Putative heat shock protein (BT_0565), Bacteroides thetaiotaomicron [Q8AAA0]

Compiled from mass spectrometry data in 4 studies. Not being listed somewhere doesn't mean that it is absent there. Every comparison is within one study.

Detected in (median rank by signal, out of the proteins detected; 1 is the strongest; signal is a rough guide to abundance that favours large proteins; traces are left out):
- cultured cells (Bacteroides thetaiotaomicron with Agathobacter rectalis)	no. 1 of 2000 (1 study)
- cultured cells	no. 5 of 2000 (3 studies, 1 to 8)

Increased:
- bamH deletion vs wild type, in total membrane fraction of Bacteroides thetaiotaomicron VPI-5482 cultured anaerobically in rich medium: 2.4× (n=3)
- co-culture with Agathobacter rectalis vs mono-culture, in Bacteroides thetaiotaomicron grown anaerobically in mGAM medium: 1.5× (n=4)
- BT1221 (G6PDH) deletion vs wild type, in whole cells of Bacteroides thetaiotaomicron VPI-5482: 2.7× (n=6)

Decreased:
- ppGpp0 in rokA deletion vs rokA deletion alone, in whole cells of Bacteroides thetaiotaomicron VPI-5482: 2.8× (n=5)
- rokA deletion in ppGpp0 background vs ppGpp0 alone, in whole cells of Bacteroides thetaiotaomicron VPI-5482: 6.4× (n=6)